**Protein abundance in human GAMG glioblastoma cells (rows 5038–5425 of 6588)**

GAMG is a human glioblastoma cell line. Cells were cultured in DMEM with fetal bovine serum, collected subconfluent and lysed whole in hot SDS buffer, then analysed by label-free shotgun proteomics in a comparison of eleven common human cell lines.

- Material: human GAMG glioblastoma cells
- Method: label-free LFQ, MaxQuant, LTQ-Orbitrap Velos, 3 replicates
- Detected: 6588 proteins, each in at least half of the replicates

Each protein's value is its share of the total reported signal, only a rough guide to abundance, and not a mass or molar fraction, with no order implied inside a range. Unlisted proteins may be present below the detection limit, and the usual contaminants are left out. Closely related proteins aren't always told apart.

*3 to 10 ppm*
gene name	description
ACAD8	Isobutyryl-CoA dehydrogenase, mitochondrial
ACSL5	Long-chain-fatty-acid--CoA ligase 5
AGO3	Protein argonaute-3
AJUBA	LIM domain-containing protein ajuba
ALDH5A1	Succinate-semialdehyde dehydrogenase, mitochondrial
ALG9	Alpha-1,2-mannosyltransferase ALG9
ANKRD44	Serine/threonine-protein phosphatase 6 regulatory ankyrin repeat subunit B
ANKRD52	Serine/threonine-protein phosphatase 6 regulatory ankyrin repeat subunit C
ANKS3	Ankyrin repeat and SAM domain-containing protein 3
ANTXR1	Anthrax toxin receptor 1
AP1S2	AP-1 complex subunit sigma-2
AP4B1	AP-4 complex subunit beta-1
ARFGEF3	Brefeldin A-inhibited guanine nucleotide-exchange protein 3
ARHGAP10	Rho GTPase-activating protein 10
ARHGAP45	Rho GTPase-activating protein 45
ARPP19	cAMP-regulated phosphoprotein 19
ATRN	Attractin
AUH	Methylglutaconyl-CoA hydratase, mitochondrial
B3GALT6	Beta-1,3-galactosyltransferase 6
B4DL54	cDNA FLJ59570, highly similar to Protein farnesyltransferase subunit beta (EC 2.5.1.58)
B4DXB9	cDNA FLJ58300, highly similar to Seryl-tRNA synthetase, mitochondrial (EC 6.1.1.11)
BARGIN	Bargin
BBX	HMG box transcription factor BBX
BIRC5	Baculoviral IAP repeat-containing protein 5
BLTP2	Bridge-like lipid transfer protein family member 2
BRWD1	Bromodomain and WD repeat-containing protein 1
BTG3	Protein BTG3
BTN2A1	Butyrophilin subfamily 2 member A1
C3orf26	Cms1 ribosomal small subunit homolog
C6orf89	Bombesin receptor-activated protein C6orf89
C8orf33	UPF0488 protein C8orf33
CA12	Carbonic anhydrase 12
CACNA2D1	Voltage-dependent calcium channel subunit alpha-2/delta-1
CAMK1	Calcium/calmodulin-dependent protein kinase type 1
CASTOR2	Cytosolic arginine sensor for mTORC1 subunit 2
CBR4	3-oxoacyl-[acyl-carrier-protein] reductase
CBX8	Chromobox protein homolog 8
CCNL2	Cyclin-L2
CDC20	Cell division cycle protein 20 homolog
CDC42EP4	Cdc42 effector protein 4
CDC42SE2	CDC42 small effector protein 2
CDCA8	Borealin
CDK4	Cyclin-dependent kinase 4
CENPN	Centromere protein N
CEP78	Centrosomal protein of 78 kDa
CEPT1	Choline/ethanolaminephosphotransferase 1
CGGBP1	CGG triplet repeat-binding protein 1
CHAC2	Glutathione-specific gamma-glutamylcyclotransferase 2
CHAF1B	Chromatin assembly factor 1 subunit B
CHCHD6	MICOS complex subunit MIC25
CHDH	Choline dehydrogenase, mitochondrial
CHML	Rab proteins geranylgeranyltransferase component A 2
CHN1	N-chimaerin
CHTF18	Chromosome transmission fidelity protein 18 homolog
CLIC3	Chloride intracellular channel protein 3
CLK3	Dual specificity protein kinase CLK3
CLN5	Bis(monoacylglycero)phosphate synthase CLN5
CLSPN	Claspin
CNOT4	CCR4-NOT transcription complex subunit 4
COQ10B/COQ10A	Coenzyme Q-binding protein COQ10 homolog B, mitochondrial
COX11	Cytochrome c oxidase assembly protein COX11, mitochondrial
COX17	Cytochrome c oxidase copper chaperone
CPM	Carboxypeptidase M
CROCC	Rootletin
CRYL1	Lambda-crystallin homolog
CSRP2	Cysteine and glycine-rich protein 2
CYP4F11	Cytochrome P450 4F11
CYP4F12	Cytochrome P450 4F12
CYTH3	Cytohesin-3
DAP	Death-associated protein 1
DCP2	m7GpppN-mRNA hydrolase
DCUN1D3	DCN1-like protein 3
DCXR	L-xylulose reductase
DDAH2	Putative hydrolase DDAH2
DDHD2	Triacylglycerol hydrolase DDHD2
DDX28	Probable ATP-dependent RNA helicase DDX28
DENND1A	DENN domain-containing protein 1A
DENND2B	DENN domain-containing protein 2B
DENND6A	Protein DENND6A
DERL2	Derlin-2
DFFB	DNA fragmentation factor subunit beta
DMAC2	Distal membrane-arm assembly complex protein 2
DMAP1	DNA methyltransferase 1-associated protein 1
DMXL2	DmX-like protein 2
DNAJC1	DnaJ homolog subfamily C member 1
DNAJC25	DnaJ homolog subfamily C member 25
DYNLT1	Dynein light chain Tctex-type 1
EHF	ETS homologous factor
EIF1B	Eukaryotic translation initiation factor 1b
EIF4ENIF1	Eukaryotic translation initiation factor 4E transporter
EXOG	Nuclease EXOG, mitochondrial
FAM111A	Serine protease FAM111A
FANCD2	Fanconi anemia group D2 protein
FBXL12	F-box/LRR-repeat protein 12
FBXO11	F-box only protein 11
FBXO22	F-box only protein 22
FITM2	Acyl-coenzyme A diphosphatase FITM2
FN3K	Fructosamine-3-kinase
FOXP4	Forkhead box protein P4
FRA10AC1	Protein FRA10AC1
FYN	Tyrosine-protein kinase Fyn
GABARAPL2	Gamma-aminobutyric acid receptor-associated protein-like 2
GALK2	N-acetylgalactosamine kinase
GALNT16	Polypeptide N-acetylgalactosaminyltransferase 16
GALNT6	Polypeptide N-acetylgalactosaminyltransferase 6
GAMT	Guanidinoacetate N-methyltransferase
GATAD2B	Transcriptional repressor p66-beta
GBA2	Non-lysosomal glucosylceramidase
GBP2	Guanylate-binding protein 2
GNB1L	Guanine nucleotide-binding protein subunit beta-like protein 1
GOLM1	Golgi membrane protein 1
GPATCH4	G patch domain-containing protein 4
GPC1	Glypican-1
GPR180	Integral membrane protein GPR180
GPR89A/GPR89B	Golgi pH regulator A
GSKIP	GSK3B-interacting protein
H1-0	Histone H1.0
HACL1	2-hydroxyacyl-CoA lyase 1
HAUS3	HAUS augmin-like complex subunit 3
HAUS4	HAUS augmin-like complex subunit 4
HDAC7	Histone deacetylase 7
HEATR5A	HEAT repeat-containing protein 5A
HIRA	Protein HIRA
HMG20B	SWI/SNF-related matrix-associated actin-dependent regulator of chromatin subfamily E member 1-related
HMGA1	High mobility group protein HMG-I/HMG-Y
HMGCR	3-hydroxy-3-methylglutaryl-coenzyme A reductase
HOOK2	Protein Hook homolog 2
HUS1	Checkpoint protein HUS1
HYI	Putative hydroxypyruvate isomerase
IBA57	Iron-sulfur cluster assembly factor IBA57, mitochondrial
IBTK	Inhibitor of Bruton tyrosine kinase
IFIH1	Interferon-induced helicase C domain-containing protein 1
IFRD1	Interferon-related developmental regulator 1
IFT122	Intraflagellar transport protein 122 homolog
IL13RA1	Interleukin-13 receptor subunit alpha-1
IL1RAP	Interleukin-1 receptor accessory protein
INPP4A	Inositol polyphosphate-4-phosphatase type I A
INTS15	Integrator complex subunit 15
IP6K1	Inositol hexakisphosphate kinase 1
ISCA2	Iron-sulfur cluster assembly 2 homolog, mitochondrial
ITGB3	Integrin beta-3
JADE3	Protein Jade-3
KAT2A	Histone acetyltransferase KAT2A
KCNMA1	Calcium-activated potassium channel subunit alpha-1
KCT2	Keratinocyte-associated transmembrane protein 2
KCTD9	BTB/POZ domain-containing protein KCTD9
KDM2B	Lysine-specific demethylase 2B
KHDC4	KH homology domain-containing protein 4
KIF1C	Kinesin-like protein KIF1C
KIRREL1	Kin of IRRE-like protein 1
KLHL5	Kelch-like protein 5
KLHL7	Kelch-like protein 7
KMT2B	Histone-lysine N-methyltransferase 2B
KRIT1	Krev interaction trapped protein 1
L3HYPDH	Trans-3-hydroxy-L-proline dehydratase
LARP1B	La-related protein 1B
LARP4B	La-related protein 4B
LCLAT1	Lysocardiolipin acyltransferase 1
LIN9	Protein lin-9 homolog
LMBRD1	Lysosomal cobalamin transport escort protein LMBD1
LRATD2	Protein LRATD2
LRP8	Low-density lipoprotein receptor-related protein 8
LSM7	U6 snRNA-associated Sm-like protein LSm7
LZTR1	Leucine-zipper-like transcriptional regulator 1
MAGI3	Membrane-associated guanylate kinase, WW and PDZ domain-containing protein 3
MALSU1	Mitochondrial assembly of ribosomal large subunit protein 1
MAP2K6	Dual specificity mitogen-activated protein kinase kinase 6
MAP7D3	MAP7 domain-containing protein 3
MAPDA	N6-Methyl-AMP deaminase
MAPKAP1	Target of rapamycin complex 2 subunit MAPKAP1
MBTD1	MBT domain-containing protein 1
MCM3AP	Germinal-center associated nuclear protein
MCUR1	Mitochondrial calcium uniporter regulator 1
MED16	Mediator of RNA polymerase II transcription subunit 16
MED18	Mediator of RNA polymerase II transcription subunit 18
MED20	Mediator of RNA polymerase II transcription subunit 20
MED28	Mediator of RNA polymerase II transcription subunit 28
MED6	Mediator of RNA polymerase II transcription subunit 6
MEF2D	Myocyte-specific enhancer factor 2D
METTL13	eEF1A lysine and N-terminal methyltransferase
MGA	MAX gene-associated protein
MGAT4B	Alpha-1,3-mannosyl-glycoprotein 4-beta-N-acetylglucosaminyltransferase B
Mgu	Uroporphyrinogen-III synthase
MID1IP1	Mid1-interacting protein 1
MKNK1	MAP kinase-interacting serine/threonine-protein kinase 1
MLST8	Target of rapamycin complex subunit LST8
MPV17L2	Mpv17-like protein 2
MRM3	rRNA methyltransferase 3, mitochondrial
MRPL2	Large ribosomal subunit protein uL2m
MRPL27	Large ribosomal subunit protein bL27m
MRPL32	Large ribosomal subunit protein bL32m
MRPL35	Large ribosomal subunit protein bL35m
MRPL51	Large ribosomal subunit protein mL51
MRRF	Ribosome-recycling factor, mitochondrial
MTA3	Metastasis-associated protein MTA3
MTERF3	Transcription termination factor 3, mitochondrial
MTF2	Metal-response element-binding transcription factor 2
MTFR1L	Mitochondrial fission regulator 1-like
MTSS2	Protein MTSS 2
MYD88	Myeloid differentiation primary response protein MyD88
MYEF2	Myelin expression factor 2
MYO9A	Unconventional myosin-IXa
N4BP1	NEDD4-binding protein 1
NAA35	N-alpha-acetyltransferase 35, NatC auxiliary subunit
NABP2	SOSS complex subunit B1
NADSYN1	Glutamine-dependent NAD(+) synthetase
NAT14	Probable N-acetyltransferase 14
NAV1	Neuron navigator 1
NBEAL1	Neurobeachin-like protein 1
NBEAL2	Neurobeachin-like protein 2
NCK2	Cytoplasmic protein NCK2
NCOA2	Nuclear receptor coactivator 2
NDFIP1	NEDD4 family-interacting protein 1
NDUFAF7	Protein arginine methyltransferase NDUFAF7, mitochondrial
NEO1	Neogenin
NEPRO	Nucleolus and neural progenitor protein
NFX1	Transcriptional repressor NF-X1
NFYC	Nuclear transcription factor Y subunit gamma
NHEJ1	Non-homologous end-joining factor 1
NME6	Nucleoside diphosphate kinase 6
NOA1	Nitric oxide-associated protein 1
NOL12	Nucleolar protein 12
NOP53	Ribosome biogenesis protein NOP53
NOTCH2	Neurogenic locus notch homolog protein 2
NR2F2	COUP transcription factor 2
NRBP2	Nuclear receptor-binding protein 2
NSMAF	Protein FAN
NSMCE4A	Non-structural maintenance of chromosomes element 4 homolog A
NT5C3B	7-methylguanosine phosphate-specific 5'-nucleotidase
NUDT12	NAD-capped RNA hydrolase NUDT12
OARD1	ADP-ribose glycohydrolase OARD1
ODF2	Outer dense fiber protein 2
OSBP2	Oxysterol-binding protein 2
OSCP1	Protein OSCP1
OTUD5	OTU domain-containing protein 5
OTUD6B	Deubiquitinase OTUD6B
P4HTM	Transmembrane prolyl 4-hydroxylase
PAAF1	Proteasomal ATPase-associated factor 1
PDCD2	Programmed cell death protein 2
PIAS1	E3 SUMO-protein ligase PIAS1
PKP3	Plakophilin-3
PLA2G4A	Cytosolic phospholipase A2
PLEKHF2	Pleckstrin homology domain-containing family F member 2
PLPP6	Polyisoprenoid diphosphate/phosphate phosphohydrolase PLPP6
PMS2	Mismatch repair endonuclease PMS2
POGLUT1	Protein O-glucosyltransferase 1
POGLUT2	Protein O-glucosyltransferase 2
POLR1D	
POLR3D	DNA-directed RNA polymerase III subunit RPC4
POMGNT1	Protein O-linked-mannose beta-1,2-N-acetylglucosaminyltransferase 1
PPP1R3D	Protein phosphatase 1 regulatory subunit 3D
PRKRIP1	PRKR-interacting protein 1
PRMT3	Protein arginine N-methyltransferase 3
PRUNE1	Exopolyphosphatase PRUNE1
PRXL2A	Peroxiredoxin-like 2A
PTK2B	Protein-tyrosine kinase 2-beta
PTPN13	Tyrosine-protein phosphatase non-receptor type 13
PVR	Poliovirus receptor
PXDN	Peroxidasin homolog
PYROXD1	Pyridine nucleotide-disulfide oxidoreductase domain-containing protein 1
QSER1	Glutamine and serine-rich protein 1
RAB3B	Ras-related protein Rab-3B
RAB4B	Ras-related protein Rab-4B
RBL2	Retinoblastoma-like protein 2
RBM38	RNA-binding protein 38
RNASEH2B	Ribonuclease H2 subunit B
RNASET2	Ribonuclease T2
RP9	Retinitis pigmentosa 9 protein
RPIA	Ribose-5-phosphate isomerase
RSL24D1	Probable ribosome biogenesis protein RLP24
S100A14	Protein S100-A14
SASH1	SAM and SH3 domain-containing protein 1
SCAF1	Splicing factor, arginine/serine-rich 19
SCAP	Sterol regulatory element-binding protein cleavage-activating protein
SCRN3	Secernin-3
SDE2	Splicing regulator SDE2
SDHAF2	Succinate dehydrogenase assembly factor 2, mitochondrial
SECISBP2	Selenocysteine insertion sequence-binding protein 2
SENP7	Sentrin-specific protease 7
SEPTIN3	Neuronal-specific septin-3
SETD1B	Histone-lysine N-methyltransferase SETD1B
SEZ6L2	Seizure 6-like protein 2
SFXN2	Sideroflexin-2
SGF29	SAGA-associated factor 29
SH3D19	SH3 domain-containing protein 19
SHPK	Sedoheptulokinase
SKA1	SKA complex subunit 1
SKA3	Spindle and kinetochore-associated protein 3
SLC25A15	Mitochondrial ornithine transporter 1
SLC25A32	Solute carrier family 25 member 32
SLC27A1	Long-chain fatty acid transport protein 1
SLC30A5	Proton-coupled zinc antiporter SLC30A5
SLC38A5	Sodium-coupled neutral amino acid transporter 5
SMC6	Structural maintenance of chromosomes protein 6
SMG7	Nonsense-mediated mRNA decay factor SMG7
SMIM20	Small integral membrane protein 20
SMN1	Survival motor neuron protein
SNUPN	Snurportin-1
SNX11	Sorting nexin-11
SPAG5	Sperm-associated antigen 5
SPPL2B	Signal peptide peptidase-like 2B
SPRYD7	SPRY domain-containing protein 7
STAP2	Signal-transducing adaptor protein 2
STEEP1	STING ER exit protein
STK11	Serine/threonine-protein kinase STK11
STRA6	Receptor for retinol uptake STRA6
STX18	Syntaxin-18
STX6	Syntaxin-6
SUDS3	Sin3 histone deacetylase corepressor complex component SDS3
SULT1A1	Sulfotransferase 1A1
SUMF1	Formylglycine-generating enzyme
SURF1	Surfeit locus protein 1
SVIL	Supervillin
SYVN1	E3 ubiquitin-protein ligase synoviolin
TAF5L	TAF5-like RNA polymerase II p300/CBP-associated factor-associated factor 65 kDa subunit 5L
TAF6L	TAF6-like RNA polymerase II p300/CBP-associated factor-associated factor 65 kDa subunit 6L
TAF9	Transcription initiation factor TFIID subunit 9
TAFAZZIN	Tafazzin
TBC1D17	TBC1 domain family member 17
TBC1D2B	TBC1 domain family member 2B
TECPR1	Tectonin beta-propeller repeat-containing protein 1
TEFM	Transcription elongation factor, mitochondrial
TFB2M	Dimethyladenosine transferase 2, mitochondrial
TIMELESS	Protein timeless homolog
TIMM17B	Mitochondrial import inner membrane translocase subunit Tim17-B
TIMP1	Metalloproteinase inhibitor 1
TIMP2	Metalloproteinase inhibitor 2
TLE5	TLE family member 5
TMCC3	Transmembrane and coiled-coil domain protein 3
TMEM160	Transmembrane protein 160
TMEM165	Putative divalent cation/proton antiporter TMEM165
TMEM179B	Transmembrane protein 179B
TMEM209	Transmembrane protein 209
TMEM41A	Transmembrane protein 41A
TMEM50A	Transmembrane protein 50A
TMEM59	Transmembrane protein 59
TMEM65	Transmembrane protein 65
TNFRSF10B	Tumor necrosis factor receptor superfamily member 10B
TOR2A	Torsin-2A
TP53I3	Quinone oxidoreductase PIG3
TPD52L1	Tumor protein D53
TPST1	Protein-tyrosine sulfotransferase 1
TRAPPC1	Trafficking protein particle complex subunit 1
TRAPPC5	Trafficking protein particle complex subunit 5
TRIAP1	TP53-regulated inhibitor of apoptosis 1
TRIM27	Zinc finger protein RFP
TRIR	Telomerase RNA component interacting RNase
TRPS1	Zinc finger transcription factor Trps1
TRUB2	Pseudouridylate synthase TRUB2, mitochondrial
TSEN34	tRNA-splicing endonuclease subunit Sen34
TSPAN6	Tetraspanin-6
TTC13	Tetratricopeptide repeat protein 13
TTC39C	Tetratricopeptide repeat protein 39C
TTK	Dual specificity protein kinase TTK
TYK2	Non-receptor tyrosine-protein kinase TYK2
UBAC1	Ubiquitin-associated domain-containing protein 1
UBAP1	Ubiquitin-associated protein 1
UBE2R2	Ubiquitin-conjugating enzyme E2 R2
UBE2V2	Ubiquitin-conjugating enzyme E2 variant 2
UNC13B	Protein unc-13 homolog B
UQCC4	Ubiquinol-cytochrome c reductase complex assembly factor 4
USE1	Vesicle transport protein USE1
USP1	Ubiquitin carboxyl-terminal hydrolase 1
USP22	Ubiquitin carboxyl-terminal hydrolase 22
USP3	Ubiquitin carboxyl-terminal hydrolase 3
USP6NL	USP6 N-terminal-like protein
VAMP5	Vesicle-associated membrane protein 5
VARS2	Valine--tRNA ligase, mitochondrial
VEZF1	Vascular endothelial zinc finger 1
VLDLR	Very low-density lipoprotein receptor
VMA21	Vacuolar ATPase assembly integral membrane protein VMA21
VMA22	Vacuolar ATPase assembly protein VMA22
WDR19	WD repeat-containing protein 19
WDR35	WD repeat-containing protein 35
WIZ	Protein Wiz
WRN	Bifunctional 3'-5' exonuclease/ATP-dependent helicase WRN
XYLT2	Xylosyltransferase 2
YIPF3	Protein YIPF3
ZBTB21	Zinc finger and BTB domain-containing protein 21
ZBTB38	Zinc finger and BTB domain-containing protein 38
ZDHHC17	Palmitoyltransferase ZDHHC17
ZHX1	Zinc fingers and homeoboxes protein 1
ZHX3	Zinc fingers and homeoboxes protein 3
ZMYM1	Zinc finger MYM-type protein 1
ZNF428	Zinc finger protein 428
ZNF512B	Zinc finger protein 512B
ZNF593	Zinc finger protein 593
ZNF830	Zinc finger protein 830